== Whole-cell proteome of chicken DT40 B cells carrying a PCM1-GFP knock-in [1-235 of 6112] ==

DT40 is a chicken B-cell lymphoma line derived from the bursa of Fabricius. It is widely used for gene targeting because it undergoes efficient homologous recombination. In these cells the centriolar satellite scaffold protein PCM1 was tagged with GFP at its endogenous locus, and whole-cell lysates were analysed after metabolic labelling in culture.

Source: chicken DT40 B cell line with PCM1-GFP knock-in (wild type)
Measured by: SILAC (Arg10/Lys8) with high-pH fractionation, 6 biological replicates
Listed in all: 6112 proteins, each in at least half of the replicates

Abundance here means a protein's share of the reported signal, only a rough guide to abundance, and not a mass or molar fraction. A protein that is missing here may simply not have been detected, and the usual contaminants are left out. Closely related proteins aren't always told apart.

Rank	Symbol	Protein name	Abundance (%)
1	ACTG1/ACTB	Actin, cytoplasmic 2	2.2
2	HSP90AA1	Heat shock protein HSP 90-alpha	2
3	PKM	Isoform of P00548, Pyruvate kinase	1.4
4	H4-VIII/H4-I	Histone H4 type VIII	1.3
5	HSPA8	Heat shock cognate 71 kDa protein	1.2
6	P09244	Tubulin beta-7 chain	1
7	EEF1A	Elongation factor 1-alpha 1	1
8	P08286	Histone H1.10	1
9	ENO1	Alpha-enolase	1
10	HSPA5	Endoplasmic reticulum chaperone BiP	1
11	HSPD1	60 kDa heat shock protein, mitochondrial	0.96
12	PPIA	Peptidyl-prolyl cis-trans isomerase	0.84
13	ATP5F1B	ATP synthase F(1) complex catalytic subunit beta, mitochondrial	0.81
14	ALDOC	Fructose-bisphosphate aldolase	0.78
15	H2B-VIII/H2B-V/H2B-I	Histone H2B 8	0.72
16	EEF2	Elongation factor 2	0.71
17	HSPA9	Stress-70 protein, mitochondrial	0.64
18	ATP5A1	ATP synthase subunit alpha	0.62
19	TUBA4B	Tubulin alpha chain	0.62
20	PDIA3	Protein disulfide-isomerase A3	0.62
21	HSP90B1	Endoplasmin	0.61
22	MYH9	Myosin-9	0.61
23	H2AFX	Histone H2A-IV	0.6
24	NCL	Nucleolin	0.6
25	RPS27A/UBB	Ubiquitin-ribosomal protein eS31 fusion protein	0.51
26	HSPE1	Isoform of A0A1D5PGD9, Heat shock protein 10	0.48
27	PGK	Phosphoglycerate kinase	0.46
28	CCT8	T-complex protein 1 subunit theta	0.43
29	NME2	Nucleoside diphosphate kinase	0.41
30	GAPDH	Glyceraldehyde-3-phosphate dehydrogenase	0.39
31	RPS3A	40S ribosomal protein S3a	0.38
32	LDHB	L-lactate dehydrogenase B chain	0.37
33	PDIA4	Protein disulfide-isomerase A4	0.36
34	NPM1	Nucleophosmin	0.36
35	CCT5	Putative uncharacterized protein	0.34
36	RPS3	Isoform of A0A1D6UPP7, Uncharacterized protein	0.33
37	H3-IX/H3-I	Histone H3.3	0.32
38	YWHAE	14-3-3 protein epsilon	0.32
39	CCT2	Isoform of A0A1D5NUC1, Uncharacterized protein	0.32
40	PRDX1	Peroxiredoxin-1	0.31
41	PPIB	Peptidyl-prolyl cis-trans isomerase B	0.3
42	GOT2	Aspartate aminotransferase, mitochondrial	0.29
43	TLN1	Talin-1	0.29
44	P4HB	Protein disulfide-isomerase	0.28
45	ACO2	Isoform of A0A1D5NWW1, Aconitate hydratase, mitochondrial	0.28
46	PDIA6	Uncharacterized protein	0.28
47	EIF4A2	Eukaryotic initiation factor 4A-II	0.27
48	VIM	Vimentin	0.27
49	DYNC1H1	Uncharacterized protein	0.27
50	A0A1D5P0U5	Uncharacterized protein	0.26
51	MDH2	Malate dehydrogenase	0.26
52	YBX1	Y-box-binding protein 1	0.26
53	tcp-1	Isoform of A0A1D5PME2, T-complex protein 1 subunit delta	0.25
54	CCT6	T-complex protein 1 subunit zeta	0.25
55	YWHAB	14-3-3 protein beta/alpha	0.25
56	CANX	Uncharacterized protein	0.25
57	LRPPRC	Uncharacterized protein	0.25
58	CCT3	T-complex protein 1 subunit gamma	0.25
59	LDHA	L-lactate dehydrogenase A chain	0.25
60	TKT	Uncharacterized protein	0.24
61	SET	Uncharacterized protein	0.24
62	HYOU1	Hypoxia up-regulated protein 1	0.24
63	THYN1	Thymocyte nuclear protein 1	0.23
64	PGAM1	Phosphoglycerate mutase 1	0.23
65	PA2G4	Uncharacterized protein	0.23
66	SSB	Uncharacterized protein	0.23
67	HMGB1	High mobility group protein B1	0.22
68	RPS19	Uncharacterized protein	0.22
69	RPLP2	Uncharacterized protein	0.22
70	ACLY	ATP-citrate synthase	0.22
71	HNRNPA2B1	Uncharacterized protein	0.21
72	LMNB2	Lamin-B2	0.21
73	IDH2	Isocitrate dehydrogenase	0.21
74	ACTA1/ACTC1/ACTG2/…	Actin, alpha skeletal muscle	0.21
75	NUP210	Uncharacterized protein	0.21
76	RAN	GTP-binding nuclear protein Ran	0.2
77	RPS25	Isoform of F1NU56, Uncharacterized protein	0.2
78	PHB1	Prohibitin 1	0.2
79	CSE1L	Uncharacterized protein	0.2
80	AHCY	Adenosylhomocysteinase	0.2
81	RPL13	Large ribosomal subunit protein eL13	0.2
82	vcp	Isoform of A0A1D5PXG2, Valosin containing protein	0.2
83	HNRNPU	Uncharacterized protein	0.2
84	RPL23A	Uncharacterized protein	0.19
85	DDX39B	Spliceosome RNA helicase DDX39B	0.19
86	RPS14	Isoform of Q5ZHW8, Uncharacterized protein	0.18
87	EEF1B	Elongation factor 1-beta	0.18
88	HNRNPM	Uncharacterized protein	0.18
89	FDPS	Farnesyl pyrophosphate synthase	0.18
90	GARS	Glycine--tRNA ligase	0.18
91	HNRNPH3	Uncharacterized protein	0.18
92	TCP1	Uncharacterized protein	0.17
93	FKBP4	Peptidylprolyl isomerase	0.16
94	DDX5	Isoform of A0A1D5PBA9, DEAD-box RNA helicase	0.16
95	RPSA	Small ribosomal subunit protein uS2	0.16
96	RPLP0	Large ribosomal subunit protein uL10	0.16
97	PSMD2	Uncharacterized protein	0.16
98	RUVBL1	RuvB-like helicase	0.16
99	PABPC1	Isoform of A0A1D5PVP6, Polyadenylate-binding protein	0.16
100	ANXA6	Isoform of P51901, Annexin	0.16
101	KPNB1	Karyopherin subunit beta 1	0.16
102	ATP5H	ATP synthase subunit d, mitochondrial	0.15
103	RACK1	Small ribosomal subunit protein RACK1	0.15
104	RPL10A	Ribosomal protein	0.15
105	EPRS	Uncharacterized protein	0.15
106	CALM	Calmodulin	0.15
107	CLTC	Clathrin heavy chain	0.15
108	ARHGDIA	Uncharacterized protein	0.15
109	CCT7	T-complex protein 1 subunit eta	0.15
110	HNRNPH1	Isoform of A0A1D5P259, Uncharacterized protein	0.15
111	PYCR2	Isoform of A0A1D5NXW6, Pyrroline-5-carboxylate reductase	0.15
112	DDX3X	Uncharacterized protein	0.15
113	YWHAZ	14-3-3 protein zeta	0.15
114	E1BTX8	Uncharacterized protein	0.15
115	TOP1	Uncharacterized protein	0.14
116	PPID	Uncharacterized protein	0.14
117	AARS	Alanine--tRNA ligase	0.14
118	EIF2S1	Eukaryotic translation initiation factor 2 subunit 1	0.14
119	DSTN	Destrin	0.14
120	KTN1	Kinectin	0.14
121	SLC25A4	Uncharacterized protein	0.14
122	MTHFD1	Uncharacterized protein	0.14
123	COX4I1	Uncharacterized protein	0.14
124	EIF3A	Eukaryotic translation initiation factor 3 subunit A	0.13
125	ANP32B	Acidic leucine-rich nuclear phosphoprotein 32 family member B	0.13
126	HNRNPA3	Uncharacterized protein	0.13
127	ADA	Adenosine deaminase	0.13
128	RPL5	Large ribosomal subunit protein uL18	0.13
129	RPS2	Uncharacterized protein	0.13
130	DLAT	Acetyltransferase component of pyruvate dehydrogenase complex	0.13
131	MTHFD1L	Uncharacterized protein	0.13
132	KHSRP	Far upstream element-binding protein 2	0.13
133	F1NJF0	Uncharacterized protein	0.13
134	UPF1	Uncharacterized protein	0.13
135	HNRNPK	Isoform of Q5ZIQ3, Heterogeneous nuclear ribonucleoprotein K	0.13
136	EIF4G1	Isoform of A0A1D5PPZ0, Uncharacterized protein	0.13
137	SPTAN1	Isoform of P07751, Spectrin alpha chain, non-erythrocytic 1	0.13
138	TPM3	Isoform of H9L074, Uncharacterized protein	0.13
139	R4GJ59	Uncharacterized protein	0.13
140	RPN1	Isoform of P80896, Dolichyl-diphosphooligosaccharide--protein glycosyltransferase subunit 1	0.13
141	VDAC2	Uncharacterized protein	0.12
142	AACS	Acetoacetyl-CoA synthetase	0.12
143	EIF2S3	Eukaryotic translation initiation factor 2 subunit 3	0.12
144	PCNA	Proliferating cell nuclear antigen	0.12
145	SNRNP200	Uncharacterized protein	0.12
146	GDI2	Rab GDP dissociation inhibitor	0.12
147	NUDT16L1	Tudor-interacting repair regulator protein	0.12
148	ST13	Hsc70-interacting protein	0.12
149	TOP2A	Isoform of O42130, DNA topoisomerase 2	0.12
150	PSMD11	Uncharacterized protein	0.12
151	FASN	Fatty acid synthase	0.12
152	ASNS	Asparagine synthetase [glutamine-hydrolyzing]	0.12
153	NUDC	Nuclear migration protein nudC	0.12
154	LOC770025	Large ribosomal subunit protein uL22	0.12
155	RPL11	Isoform of A0A1D5PJI7, Uncharacterized protein	0.11
156	TMPO	Uncharacterized protein	0.11
157	DEK	Uncharacterized protein	0.11
158	GPI	Isoform of F1NIJ6, Glucose-6-phosphate isomerase	0.11
159	TPR	Uncharacterized protein	0.11
160	ACTN1	Alpha-actinin-1	0.11
161	PSMC2	Uncharacterized protein	0.11
162	SRSF1	Serine/arginine-rich splicing factor 1	0.11
163	FUS	Isoform of A0A1D5PPI6, Uncharacterized protein	0.11
164	THOP1	Uncharacterized protein	0.11
165	RPS20	Uncharacterized protein	0.11
166	HADHA	Isoform of F1NI29, Uncharacterized protein	0.11
167	SFPQ	Uncharacterized protein	0.11
168	LSP1	Uncharacterized protein	0.11
169	ATIC	Bifunctional purine biosynthesis protein ATIC	0.11
170	IMMT	MICOS complex subunit MIC60	0.11
171	NQO1	Uncharacterized protein	0.1
172	TUBA1C	Isoform of A0A1D5NW27, Tubulin alpha chain	0.1
173	HMGB3	High mobility group protein B3	0.1
174	PFKP	Isoform of A0A1D5NYM1, ATP-dependent 6-phosphofructokinase	0.1
175	HK1	Uncharacterized protein	0.1
176	MCM3	DNA replication licensing factor MCM3	0.1
177	SF3B1	Uncharacterized protein	0.1
178	H2AFZ/H2AZ2	Histone H2A.Z	0.1
179	ATP1A1	Sodium/potassium-transporting ATPase subunit alpha-1	0.1
180	HNRNPA1	Uncharacterized protein	0.1
181	APOA1	Apolipoprotein A-I	0.1
182	NPM3	Uncharacterized protein	0.1
183	PPA1	Uncharacterized protein	0.1
184	TUFM	Elongation factor Tu, mitochondrial	0.1
185	RPS4	Small ribosomal subunit protein eS4	0.1
186	TPI1	Triosephosphate isomerase	0.099
187	RPL31	Isoform of F1P4V6, Uncharacterized protein	0.098
188	EFTUD2	116 kDa U5 small nuclear ribonucleoprotein component	0.098
189	PSMA7	Proteasome subunit alpha type-7	0.098
190	ATP5D	ATP synthase F(1) complex subunit delta, mitochondrial	0.097
191	IMPDH2	Isoform of A0A1D5PSI2, Inosine-5-monophosphate dehydrogenase	0.097
192	OXCT1	Succinyl-CoA:3-ketoacid-coenzyme A transferase	0.097
193	FH	Uncharacterized protein	0.097
194	SERBP1	Uncharacterized protein	0.096
195	RPL7A	Large ribosomal subunit protein eL8	0.096
196	LOC107056785	Acidic leucine-rich nuclear phosphoprotein 32 family member	0.095
197	RPS28	Uncharacterized protein	0.095
198	HMGB2	High mobility group protein B2	0.093
199	FKBP12	Peptidylprolyl isomerase	0.092
200	PEBP1	Uncharacterized protein	0.092
201	NUCB2	Uncharacterized protein	0.091
202	PSMA5	Proteasome subunit alpha type	0.091
203	RPS13	Small ribosomal subunit protein uS15	0.091
204	AIRC	Multifunctional protein ADE2	0.09
205	CS	Isoform of P23007, Citrate synthase	0.09
206	EIF4A3	Eukaryotic initiation factor 4A-III	0.09
207	RPL22	Large ribosomal subunit protein eL22	0.089
208	AIMP1	Isoform of F1NLE7, Uncharacterized protein	0.089
209	RPL35	Large ribosomal subunit protein uL29	0.088
210	PHB2	Prohibitin-2	0.088
211	NOP56	Uncharacterized protein	0.088
212	G3BP1	Uncharacterized protein	0.088
213	NOP58	Uncharacterized protein	0.087
214	SRSF7	Isoform of A0A1D5NVD4, Uncharacterized protein	0.087
215	RPL4	Isoform of A0A1L1RV53, Uncharacterized protein	0.087
216	CLIC2	Chloride intracellular channel protein	0.087
217	DDX17	Uncharacterized protein	0.087
218	MIF	Macrophage migration inhibitory factor	0.086
219	QARS	Isoform of A0A1D5PJ18, Uncharacterized protein	0.086
220	CAPZB	F-actin-capping protein subunit beta isoforms 1 and 2	0.085
221	HSPA4L	Uncharacterized protein	0.085
222	ATP5F1	Uncharacterized protein	0.085
223	PDCD6IP	Uncharacterized protein	0.085
224	TXN	Thioredoxin	0.085
225	NACA	Isoform of A0A1D5NVE3, Uncharacterized protein	0.085
226	ERH	Enhancer of rudimentary homolog	0.085
227	LOC770011	Myosin regulatory light chain 2, smooth muscle minor isoform	0.085
228	SYNCRIP	Uncharacterized protein	0.085
229	PARP1	Poly [ADP-ribose] polymerase 1	0.084
230	TRAP1	Uncharacterized protein	0.084
231	HNRNPR	Isoform of F6SG96, Uncharacterized protein	0.083
232	NHERF1	Na(+)/H(+) exchange regulatory cofactor NHE-RF1	0.083
233	MYL6	Myosin light polypeptide 6	0.083
234	TPD52L2	Isoform of A0A1D5NXQ7, Uncharacterized protein	0.083
235	IQGAP1	Uncharacterized protein	0.083

The most abundant proteins are those expected of a fast-growing lymphoid line: cytoplasmic actin, HSP90 and HSC70 chaperones, glycolytic enzymes such as pyruvate kinase and enolase, and core histones. ER chaperones such as BiP, endoplasmin and several protein disulfide-isomerases also rank high, which fits a B-cell line with an active secretory pathway. The six replicates are repeated SILAC label-swap experiments on a single wild-type clone, not independent biological sources.